Title: RNA helicase (PF3D7_0422700) in Plasmodium falciparum

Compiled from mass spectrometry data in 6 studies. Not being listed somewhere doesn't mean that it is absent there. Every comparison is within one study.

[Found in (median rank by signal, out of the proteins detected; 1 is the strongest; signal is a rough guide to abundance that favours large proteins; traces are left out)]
• gametocytes — no. 710 of 4300 (1 study)
• cultured cells — no. 780 of 3800 (2 studies, 730 to 830)
• asexual blood stage (Plasmodium falciparum with Homo sapiens) — no. 1100 of 5900 (1 study)
• stage V gametocytes — no. 820 of 2300 (1 study)
• cultured cells (Plasmodium falciparum with Homo sapiens) — no. 1500 of 2600 (1 study)

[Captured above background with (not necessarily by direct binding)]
• PfSAMS-GFP-BirA pull-down vs wild-type NF54 control pull-down [streptavidin pull-downs from schizont-stage Plasmodium falciparum NF54 parasites cultured in human erythrocytes]: 2.8x (n=3)